Mus musculus Tnfsf8 Tumor necrosis factor ligand superfamily member 8

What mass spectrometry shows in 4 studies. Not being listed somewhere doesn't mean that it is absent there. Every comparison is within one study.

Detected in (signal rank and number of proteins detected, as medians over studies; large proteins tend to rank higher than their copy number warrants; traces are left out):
- lymph node T cells | rank 4100 of 7000 (1 study)

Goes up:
- CD3/CD28 activation for 24 h vs non-stimulated, empty vector [primary CD4+ T cells from mice transduced with an empty vector]: quantified only in Control 24 h (n=4)
- CD3/CD28 activation for 48 h vs non-stimulated, empty vector [primary CD4+ T cells from mice transduced with an empty vector]: quantified only in Control 48 h (n=4)
- Foxk1 knockout vs wild type, CD3/CD28 stimulation for 24 h [CD8+ T cells from wild-type mice]: 2-fold (n=4)
- CD3/CD28 stimulation for 48 h vs not stimulated, Foxk1 knockout [CD8+ T cells from wild-type mice]: quantified only in KO 48 h (n=4)
- IgE and IL-4 vs untreated [cultured primary mouse mast cells]: 2.9-fold (n=4)
- IgE and IL-33 vs untreated [cultured primary mouse mast cells]: 1.8-fold (n=4)
- IL-4 and IL-33 vs untreated [cultured primary mouse mast cells]: 3.3-fold (n=4)
- IgE, IL-4 and IL-33 vs untreated [cultured primary mouse mast cells]: 4.3-fold (n=4)